PA5225 (UPF0149 protein PA5225) in Pseudomonas aeruginosa

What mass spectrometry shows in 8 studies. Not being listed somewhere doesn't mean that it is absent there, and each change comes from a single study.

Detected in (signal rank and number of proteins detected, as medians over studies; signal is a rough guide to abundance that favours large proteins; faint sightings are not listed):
• cultured cells  rank 1100 of 2800 (7 studies, 740 to 2400)
• intracellular in epithelial cells (Pseudomonas aeruginosa with Homo sapiens)  rank 1500 of 4200 (1 study)

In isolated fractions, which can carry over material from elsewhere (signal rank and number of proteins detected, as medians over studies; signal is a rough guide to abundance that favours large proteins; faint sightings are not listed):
• cultured cells, soluble fraction  rank 360 of 2200 (1 study)